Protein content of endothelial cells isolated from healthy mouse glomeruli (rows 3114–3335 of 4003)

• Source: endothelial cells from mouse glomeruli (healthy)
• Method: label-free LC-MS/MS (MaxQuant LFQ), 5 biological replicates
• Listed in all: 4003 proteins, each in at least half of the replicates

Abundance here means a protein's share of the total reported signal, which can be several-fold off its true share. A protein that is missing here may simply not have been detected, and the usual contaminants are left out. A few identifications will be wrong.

rank	symbol	description	abundance (ppm)	found in
3114	Rflna	Refilin-A	13	5/5
3115	Lgals3bp	Galectin-3-binding protein	13	5/5
3116	Ublcp1	Ubiquitin-like domain-containing CTD phosphatase 1	13	5/5
3117	Pdk3	[Pyruvate dehydrogenase (acetyl-transferring)] kinase isozyme 3, mitochondrial	13	5/5
3118	Ppat	Amidophosphoribosyltransferase	13	5/5
3119	Micu2	Calcium uptake protein 2, mitochondrial	13	4/5
3120	Oxsm	3-oxoacyl-[acyl-carrier-protein] synthase, mitochondrial	13	5/5
3121	Sgta	Small glutamine-rich tetratricopeptide repeat-containing protein alpha	13	5/5
3122	Cpsf4	Cleavage and polyadenylation specificity factor subunit 4	13	4/5
3123	Mier1	Mesoderm induction early response protein 1	13	5/5
3124	Akap8l	A-kinase anchor protein 8-like	13	5/5
3125	Stk3	Serine/threonine-protein kinase 3	13	4/5
3126	Mcfd2	Multiple coagulation factor deficiency protein 2 homolog	13	5/5
3127	Limd1	LIM domain-containing protein 1	13	5/5
3128	Tmem168	Transmembrane protein 168	13	4/5
3129	Phpt1	14 kDa phosphohistidine phosphatase	13	5/5
3130	Glb1	Beta-galactosidase	13	5/5
3131	Naa25	N-alpha-acetyltransferase 25, NatB auxiliary subunit	13	5/5
3132	Rbpj	Recombining binding protein suppressor of hairless	13	5/5
3133	Mgat2	Alpha-1,6-mannosyl-glycoprotein 2-beta-N-acetylglucosaminyltransferase	13	5/5
3134	Itm2b	Integral membrane protein 2B	13	5/5
3135	Arl15	ADP-ribosylation factor-like protein 15	13	5/5
3136	Abhd6	Monoacylglycerol lipase ABHD6	12	5/5
3137	Mfn1	Mitofusin-1	12	5/5
3138	Rufy3	Protein RUFY3	12	3/5
3139	Scaf8	SR-related and CTD-associated factor 8	12	5/5
3140	Pank4	4'-phosphopantetheine phosphatase	12	5/5
3141	Cog6	Conserved oligomeric Golgi complex subunit 6	12	4/5
3142	Aaas	Aladin	12	5/5
3143	Gclm	Glutamate--cysteine ligase regulatory subunit	12	4/5
3144	Clpp	ATP-dependent Clp protease proteolytic subunit, mitochondrial	12	5/5
3145	Gtf3c5	General transcription factor 3C polypeptide 5	12	5/5
3146	Il6st	Interleukin-6 receptor subunit beta	12	5/5
3147	Snx17	Sorting nexin-17	12	5/5
3148	Hcls1	Hematopoietic lineage cell-specific protein	12	5/5
3149	Casp6	Caspase-6	12	5/5
3150	Mlst8	Target of rapamycin complex subunit LST8	12	4/5
3151	Degs1	Sphingolipid delta(4)-desaturase DES1	12	4/5
3152	Ptpn14	Tyrosine-protein phosphatase non-receptor type 14	12	5/5
3153	Cog2	Conserved oligomeric Golgi complex subunit 2	12	5/5
3154	Dhcr24	Delta(24)-sterol reductase	12	4/5
3155	Zcchc8	Zinc finger CCHC domain-containing protein 8	12	5/5
3156	Entpd5	Ectonucleoside triphosphate diphosphohydrolase 5	12	5/5
3157	Reps1	RalBP1-associated Eps domain-containing protein 1	12	5/5
3158	Trappc5	Trafficking protein particle complex subunit 5	12	3/5
3159	Ints2	Integrator complex subunit 2	12	5/5
3160	Lmf1	Lipase maturation factor 1	12	4/5
3161	Gas7	Growth arrest-specific protein 7	12	5/5
3162	Scrn3	Secernin-3	12	5/5
3163	Znf800	Zinc finger protein 800	12	5/5
3164	Mob2	MOB kinase activator 2	12	3/5
3165	Exosc9	Exosome complex component RRP45	12	4/5
3166	Lmbrd2	G-protein coupled receptor-associated protein LMBRD2	12	5/5
3167	Ptrh2	Peptidyl-tRNA hydrolase 2, mitochondrial	12	4/5
3168	Cbl	E3 ubiquitin-protein ligase CBL	12	5/5
3169	Rp2	Protein XRP2	12	4/5
3170	Tmem209	Transmembrane protein 209	12	4/5
3171	Alkbh5	RNA demethylase ALKBH5	12	4/5
3172	Rcor1	REST corepressor 1	12	4/5
3173	Slc25a32	Solute carrier family 25 member 32	12	5/5
3174	Ric8a	Chaperone Ric-8A	12	5/5
3175	Atg16l1	Autophagy-related protein 16-1	12	5/5
3176	Slc27a3	Long-chain fatty acid transport protein 3	12	5/5
3177	Xpo4	Exportin-4	12	5/5
3178	Gtf3c2	General transcription factor 3C polypeptide 2	12	5/5
3179	Taf6	Transcription initiation factor TFIID subunit 6	12	5/5
3180	Ube4a	Ubiquitin conjugation factor E4 A	12	5/5
3181	Pik3r1	Phosphatidylinositol 3-kinase regulatory subunit alpha	12	5/5
3182	Osbpl11	Oxysterol-binding protein-related protein 11	12	4/5
3183	Kpna6	Importin subunit alpha-7	12	5/5
3184	Sars2	Serine--tRNA ligase, mitochondrial	12	5/5
3185	Chdh	Choline dehydrogenase, mitochondrial	12	3/5
3186	Prpf38b	Pre-mRNA-splicing factor 38B	12	4/5
3187	Tbc1d10b	TBC1 domain family member 10B	12	5/5
3188	Cic	Protein capicua homolog	12	5/5
3189	Chchd2	Coiled-coil-helix-coiled-coil-helix domain-containing protein 2	12	4/5
3190	Gdpd1	Lysophospholipase D GDPD1	12	5/5
3191	Gcc1	GRIP and coiled-coil domain-containing protein 1	12	5/5
3192	Ddx54	ATP-dependent RNA helicase DDX54	12	4/5
3193	Brd1	Bromodomain-containing protein 1	12	5/5
3194	Itprip	Inositol 1,4,5-trisphosphate receptor-interacting protein	12	5/5
3195	Gipc3	PDZ domain-containing protein GIPC3	12	5/5
3196	Ikbkg	NF-kappa-B essential modulator	12	5/5
3197	Nudcd1	NudC domain-containing protein 1	12	5/5
3198	Cops7b	COP9 signalosome complex subunit 7b	12	3/5
3199	Rasa3	Ras GTPase-activating protein 3	12	4/5
3200	Afg1l	AFG1-like ATPase	12	5/5
3201	Ehmt1	Histone-lysine N-methyltransferase EHMT1	12	5/5
3202	Agap3	Arf-GAP with GTPase, ANK repeat and PH domain-containing protein 3	12	5/5
3203	Atp1a4	Sodium/potassium-transporting ATPase subunit alpha-4	12	5/5
3204	Mef2a	Myocyte-specific enhancer factor 2A	12	5/5
3205	Impact	Protein IMPACT	12	5/5
3206	Ncor1	Nuclear receptor corepressor 1	12	5/5
3207	Tbc1d5	TBC1 domain family member 5	12	5/5
3208	Ccnk	Cyclin-K	11	5/5
3209	Cpped1	Serine/threonine-protein phosphatase CPPED1	11	5/5
3210	Pik3c2a	Phosphatidylinositol 4-phosphate 3-kinase C2 domain-containing subunit alpha	11	5/5
3211	Fam98a	Protein FAM98A	11	5/5
3212	Oxa1l	Mitochondrial inner membrane protein OXA1L	11	3/5
3213	Znf280c	Zinc finger protein 280C	11	5/5
3214	Pi4k2a	Phosphatidylinositol 4-kinase type 2-alpha	11	5/5
3215	Thoc6	THO complex subunit 6 homolog	11	4/5
3216	Cog1	Conserved oligomeric Golgi complex subunit 1	11	5/5
3217	Uck1	Uridine-cytidine kinase 1	11	5/5
3218	Cstf1	Cleavage stimulation factor subunit 1	11	5/5
3219	Stxbp2	Syntaxin-binding protein 2	11	5/5
3220	Nr2c2	Nuclear receptor subfamily 2 group C member 2	11	5/5
3221	Bcl2l1	Bcl-2-like protein 1	11	5/5
3222	Nudt2	Bis(5'-nucleosyl)-tetraphosphatase [asymmetrical]	11	4/5
3223	Stx16	Syntaxin-16	11	4/5
3224	Tut7	Terminal uridylyltransferase 7	11	4/5
3225	Tes	Testin	11	5/5
3226	Btaf1	B-TFIID TATA-box binding protein associated factor 1	11	5/5
3227	Rpa2	Replication protein A 32 kDa subunit	11	5/5
3228	Acot7	Cytosolic acyl coenzyme A thioester hydrolase	11	5/5
3229	Gnl1	Guanine nucleotide-binding protein-like 1	11	4/5
3230	Herc4	Probable E3 ubiquitin-protein ligase HERC4	11	5/5
3231	Gpr107	Protein GPR107	11	4/5
3232	Sf3b5	Splicing factor 3B subunit 5	11	4/5
3233	Dpp7	Dipeptidyl peptidase 2	11	4/5
3234	Rab6b	Ras-related protein Rab-6B	11	4/5
3235	Emc8	ER membrane protein complex subunit 8	11	3/5
3236	Slc30a5	Proton-coupled zinc antiporter SLC30A5	11	4/5
3237	Rimoc1	RAB7A-interacting MON1-CCZ1 complex subunit 1	11	4/5
3238	Setd7	Histone-lysine N-methyltransferase SETD7	11	5/5
3239	Dnajb6	DnaJ homolog subfamily B member 6	11	5/5
3240	Arhgef11	Rho guanine nucleotide exchange factor 11	11	5/5
3241	Slain2	SLAIN motif-containing protein 2	11	5/5
3242	Nucb2	Nucleobindin-2	11	5/5
3243	Golm2	Protein GOLM2	11	5/5
3244	Custos	Protein CUSTOS	11	4/5
3245	Aoc3	Amine oxidase [copper-containing] 3	11	5/5
3246	Kgd4	Alpha-ketoglutarate dehydrogenase component 4	11	4/5
3247	Ccdc9	Coiled-coil domain-containing protein 9	11	4/5
3248	Abcd3	ATP-binding cassette sub-family D member 3	11	5/5
3249	Tgfbrap1	Transforming growth factor-beta receptor-associated protein 1	11	4/5
3250	Rabggta	Geranylgeranyl transferase type-2 subunit alpha	11	5/5
3251	Cox15	Heme A synthase COX15	11	4/5
3252	Rptor	Regulatory-associated protein of mTOR	11	5/5
3253	Sash1	SAM and SH3 domain-containing protein 1	11	5/5
3254	Las1l	Ribosomal biogenesis protein LAS1L	11	4/5
3255	Nde1	Nuclear distribution protein nudE homolog 1	11	4/5
3256	Zc3h15	Zinc finger CCCH domain-containing protein 15	11	5/5
3257	Mcm5	DNA replication licensing factor MCM5	11	4/5
3258	Hebp1	Heme-binding protein 1	11	4/5
3259	Tnpo2	Transportin-2	11	5/5
3260	Fam76b	Protein FAM76B	11	3/5
3261	Gabpb2	GA-binding protein subunit beta-2	11	5/5
3262	Scyl1	N-terminal kinase-like protein	11	4/5
3263	Tomm40l	Mitochondrial import receptor subunit TOM40B	11	4/5
3264	Mbd1	Methyl-CpG-binding domain protein 1	11	5/5
3265	Arhgap23	Rho GTPase-activating protein 23	11	5/5
3266	Pum1	Pumilio homolog 1	11	5/5
3267	Cstf2	Cleavage stimulation factor subunit 2	11	5/5
3268	Tradd	Tumor necrosis factor receptor type 1-associated DEATH domain protein	11	5/5
3269	Nudcd2	NudC domain-containing protein 2	11	5/5
3270	Pip4k2c	Phosphatidylinositol 5-phosphate 4-kinase type-2 gamma	11	3/5
3271	Cnot2	CCR4-NOT transcription complex subunit 2	11	5/5
3272	Sfswap	Splicing factor, suppressor of white-apricot homolog	11	5/5
3273	Rbpms	RNA-binding protein with multiple splicing	11	5/5
3274	Vps4a	Vacuolar protein sorting-associated protein 4A	11	4/5
3275	Cdk4	Cyclin-dependent kinase 4	11	4/5
3276	Elf1	ETS-related transcription factor Elf-1	11	5/5
3277	Prodh	Proline dehydrogenase 1, mitochondrial	11	3/5
3278	Surf1	Surfeit locus protein 1	11	3/5
3279	Col18a1	Collagen alpha-1(XVIII) chain	11	4/5
3280	Zw10	Centromere/kinetochore protein zw10 homolog	11	4/5
3281	Gpd1	Glycerol-3-phosphate dehydrogenase [NAD(+)], cytoplasmic	11	4/5
3282	Smad4	Mothers against decapentaplegic homolog 4	11	4/5
3283	Bag1	BAG family molecular chaperone regulator 1	11	5/5
3284	Jam2	Junctional adhesion molecule B	10	4/5
3285	Hdac7	Histone deacetylase 7	10	5/5
3286	Ppp2r5c	Serine/threonine-protein phosphatase 2A 56 kDa regulatory subunit gamma isoform	10	4/5
3287	Uprt	Uracil phosphoribosyltransferase homolog	10	4/5
3288	Ap3s1	AP-3 complex subunit sigma-1	10	4/5
3289	Pdcl3	Phosducin-like protein 3	10	5/5
3290	Col4a2	Collagen alpha-2(IV) chain	10	5/5
3291	Synj2bp	Synaptojanin-2-binding protein	10	4/5
3292	Rbm27	RNA-binding protein 27	10	5/5
3293	Myo9a	Unconventional myosin-IXa	10	4/5
3294	Nosip	Nitric oxide synthase-interacting protein	10	5/5
3295	Ankrd28	Serine/threonine-protein phosphatase 6 regulatory ankyrin repeat subunit A	10	5/5
3296	Arhgap5	Rho GTPase-activating protein 5	10	5/5
3297	Dock8	Dedicator of cytokinesis protein 8	10	5/5
3298	Mpp1	55 kDa erythrocyte membrane protein	10	5/5
3299	Gfus	GDP-L-fucose synthase	10	5/5
3300	Mff	Mitochondrial fission factor	10	4/5
3301	Nhsl3	NHS-like protein 3	10	5/5
3302	Hexa	Beta-hexosaminidase subunit alpha	10	3/5
3303	S100a11	Protein S100-A11	10	5/5
3304	Fkbp10	Peptidyl-prolyl cis-trans isomerase FKBP10	10	5/5
3305	Nup35	Nucleoporin NUP35	10	5/5
3306	Mapk9	Mitogen-activated protein kinase 9	10	5/5
3307	Cd82	CD82 antigen	10	5/5
3308	Kiaa0513	Uncharacterized protein KIAA0513	10	4/5
3309	Wdr44	WD repeat-containing protein 44	10	5/5
3310	Clec2d	C-type lectin domain family 2 member D	10	5/5
3311	Vps50	Syndetin	10	5/5
3312	Ppie	Peptidyl-prolyl cis-trans isomerase E	10	4/5
3313	Mlycd	Malonyl-CoA decarboxylase, mitochondrial	10	4/5
3314	Mrps7	Small ribosomal subunit protein uS7m	10	5/5
3315	Ctdsp1	Carboxy-terminal domain RNA polymerase II polypeptide A small phosphatase 1	10	5/5
3316	Slc8a1	Sodium/calcium exchanger 1	10	5/5
3317	Wdr33	pre-mRNA 3' end processing protein WDR33	10	5/5
3318	Anapc4	Anaphase-promoting complex subunit 4	10	5/5
3319	Tmem245	Transmembrane protein 245	10	5/5
3320	Tmem47	Transmembrane protein 47	10	5/5
3321	Pitpnm1	Membrane-associated phosphatidylinositol transfer protein 1	10	5/5
3322	Exosc8	Exosome complex component RRP43	10	5/5
3323	Arhgef40	Rho guanine nucleotide exchange factor 40	10	4/5
3324	Slc35b2	Adenosine 3'-phospho 5'-phosphosulfate transporter 1	10	4/5
3325	Stn1	CST complex subunit STN1	10	5/5
3326	Clybl	Citramalyl-CoA lyase, mitochondrial	10	4/5
3327	Cyth3	Cytohesin-3	10	5/5
3328	Map1b	Microtubule-associated protein 1B	10	5/5
3329	Lamtor3	Ragulator complex protein LAMTOR3	10	4/5
3330	Rusf1	RUS family member 1	10	4/5
3331	Mepce	7SK snRNA methylphosphate capping enzyme	10	5/5
3332	Nudt16	U8 snoRNA-decapping enzyme	10	4/5
3333	Rpl7l1	Large ribosomal subunit protein uL30-like 1	10	4/5
3334	Vps8	Vacuolar protein sorting-associated protein 8 homolog	10	5/5
3335	Pggt1b	Geranylgeranyl transferase type-1 subunit beta	10	4/5